## PEPD (Peptidase D) in Sus scrofa

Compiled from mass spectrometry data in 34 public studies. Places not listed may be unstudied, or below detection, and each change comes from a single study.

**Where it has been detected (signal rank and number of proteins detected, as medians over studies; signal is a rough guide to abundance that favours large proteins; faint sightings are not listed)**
pituitary gland	rank 170 of 6400 (1 study)
jejunum	rank 150 of 3500 (1 study)
blood plasma	rank 140 of 1000 (1 study)
kidney	rank 250 of 3300 (1 study)
jejunum	rank 280 of 1300 (1 study)
artery	rank 380 of 2100 (1 study)
small intestine submucosa	rank 320 of 1300 (1 study)
fermented sausage (Sus scrofa with Lactococcus lactis)	rank 410 of 1900 (1 study)
breast	rank 440 of 2200 (1 study)
endometrium	rank 760 of 5100 (1 study)
liver	rank 670 of 3700 (2 studies, 480 to 850)
distal colon	rank 620 of 3200 (1 study)
lung	rank 740 of 4600 (1 study)
ileal contents	rank 180 of 270 (1 study)
cerebrospinal fluid	rank 300 of 740 (1 study)
blood serum	rank 200 of 320 (1 study)
duodenum	rank 690 of 3500 (1 study)
lung lower lobe	rank 670 of 3200 (1 study)
lung upper lobe	rank 660 of 2900 (1 study)
lung	rank 790 of 4200 (2 studies, 730 to 850)
pancreas	rank 970 of 6500 (2 studies, 780 to 1200)
cerebral cortex	rank 830 of 4600 (1 study)
pancreatic ductal organoids	rank 1200 of 8300 (1 study)
airway leukocytes	rank 630 of 2400 (1 study)
IPEC-J2 cells	rank 590 of 2000 (1 study)
vocal fold	rank 600 of 1600 (1 study)
IPEC-J2 cells (Sus scrofa with Salmonella enterica)	rank 680 of 2100 (1 study)
caudate nucleus	rank 1200 of 5100 (1 study)
ileum	rank 1000 of 3300 (1 study)
jejunum (Sus scrofa domesticus with Porcine epidemic diarrhea virus)	rank 640 of 1300 (1 study)
right atrium	rank 1300 of 5200 (1 study)
stomach pylorus	rank 1000 of 3000 (1 study)
left atrium	rank 1400 of 5200 (1 study)
longissimus dorsi muscle	rank 1300 of 5100 (1 study)
heart left ventricle	rank 1200 of 3500 (1 study)
proximal colon	rank 1200 of 3500 (1 study)
heart	rank 980 of 2400 (1 study)
skeletal muscle	rank 1300 of 3000 (1 study)
left ventricle	rank 1700 of 5000 (1 study)
right ventricle	rank 1700 of 5000 (1 study)
cecum	rank 1500 of 3500 (1 study)
peripheral blood mononuclear cells	rank 1300 of 2800 (1 study)
anterior pituitary cells	rank 2200 of 6400 (1 study)
granulosa cells	rank 2300 of 3700 (2 studies, 1500 to 3000)

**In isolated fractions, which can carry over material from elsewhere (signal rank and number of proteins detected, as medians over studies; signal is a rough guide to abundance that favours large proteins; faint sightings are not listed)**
kidney, cytosol	rank 100 of 1600 (1 study)
blood plasma, depleted of abundant proteins	rank 200 of 1100 (1 study)
seminal plasma, extracellular vesicles	rank 360 of 1700 (1 study)
artery, decellularized extracellular matrix	rank 650 of 2400 (1 study)

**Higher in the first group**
6 months vs 0 months old, large-body Lijiang pigs — longissimus dorsi muscle of large-body Lijiang pigs — 1.7-fold (n=3)

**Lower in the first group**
PEDV infection vs uninfected control — jejunum of 7-day-old piglets — 3.2-fold (n=7)

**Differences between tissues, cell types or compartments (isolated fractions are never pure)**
jejunum vs proximal colon — gastrointestinal mucus of adult pig — 1.4-fold higher (n=3)